== HoloCentric chromosome binding Protein (hcp-1), Caenorhabditis elegans [O76447] ==

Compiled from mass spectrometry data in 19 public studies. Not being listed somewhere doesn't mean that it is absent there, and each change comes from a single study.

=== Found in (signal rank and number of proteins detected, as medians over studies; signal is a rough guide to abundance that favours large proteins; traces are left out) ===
- young adult [no. 650 of 5400 (1 study)]
- embryo [no. 510 of 1900 (1 study)]
- gonad [no. 900 of 2700 (1 study)]
- whole animal [no. 1300 of 4300 (3 studies, 1300 to 1700)]
- whole body [no. 1600 of 3500 (2 studies, 1100 to 2000)]
- whole organism [no. 2100 of 3800 (7 studies, 540 to 2900)]

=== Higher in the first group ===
- day 5 vs day 1 of adulthood, wild type [whole adult C. elegans worms]: 3x (n=4)
- day 15 vs day 1 of adulthood, wild type [whole adult C. elegans worms]: 2.2x (n=4)
- adult day 12 vs adult day 2, both control RNAi [whole adult Caenorhabditis elegans worms fed E. coli HT115]: 1.7x (n=5)
- vhl-1(ok161) mutant vs wild type [young adult Caenorhabditis elegans worms]: 1.7x (n=3)
- cisplatin (300 ug/ml, 6 h) vs untreated [1-day-old adult Caenorhabditis elegans wild-type worms]: 1.3x (n=4)

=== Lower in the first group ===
- tif-1A RNAi vs control RNAi at adult day 12 [whole adult Caenorhabditis elegans worms fed E. coli HT115]: 1.5x (n=5)
- rpn-6 RNAi vs empty vector RNAi [whole day 5 adult Caenorhabditis elegans worms]: quantified only in Vector RNAi (n=3)
- metformin (100 mM) vs untreated, in wild-type worms [whole wild-type Caenorhabditis elegans worms grown on E. coli]: 1.7x (n=3)

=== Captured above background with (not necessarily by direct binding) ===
- MSTR-1::TurboID pull-down vs wild-type N2 (no TurboID) [streptavidin pull-downs from L4-stage Caenorhabditis elegans worms grown on OP50 with biotin at 25 C]: quantified only in MSTR-1 TurboID (n=3)
- GCN-1 pull-down vs N2 control [GFP-Trap pull-downs from Caenorhabditis elegans]: 15x (n=3)
- DAF-16::TurboID pull-down vs control line pull-down, wild-type background [streptavidin pull-downs of biotinylated proteins from whole Caenorhabditis elegans animals]: 1300x (n=3)
- DAF-16::TurboID pull-down in daf-2(e1370) vs control line pull-down [streptavidin pull-downs of biotinylated proteins from whole Caenorhabditis elegans animals]: 1000x (n=3)
- Sip1 pull-down vs pre-immune serum control, at 37 °C [antiserum co-immunoprecipitations from lysate of mixed-stage Caenorhabditis elegans worms]: quantified only in Sip1 37 °C (n=3)
- Hsp16.2 pull-down vs pre-immune serum control, at 37 °C [antiserum co-immunoprecipitations from lysate of mixed-stage Caenorhabditis elegans worms]: quantified only in Hsp16.2 37 °C (n=3)

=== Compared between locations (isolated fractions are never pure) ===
- gonad vs intestine, tissue pooled from five worms [Caenorhabditis elegans]: quantified only in gonad, 5 worms (n=4)